Cavia porcellus Nop domain-containing protein (NOP56)

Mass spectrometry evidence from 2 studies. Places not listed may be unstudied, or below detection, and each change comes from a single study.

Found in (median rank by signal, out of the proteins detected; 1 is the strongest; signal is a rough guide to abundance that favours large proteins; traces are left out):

retina	#440 of 6600 (1 study)
choroid	#980 of 6700 (1 study)
sclera	#1000 of 6100 (1 study)

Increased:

left ventricle free wall of guinea pig hearts; aortic constriction plus isoproterenol heart failure vs sham control: 1.6× (n=4)

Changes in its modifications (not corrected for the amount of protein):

S548 phosphorylation (XP_003476468.2): left ventricle free wall of guinea pig hearts; aortic constriction plus isoproterenol heart failure vs sham control: 1.3× lower (n=4)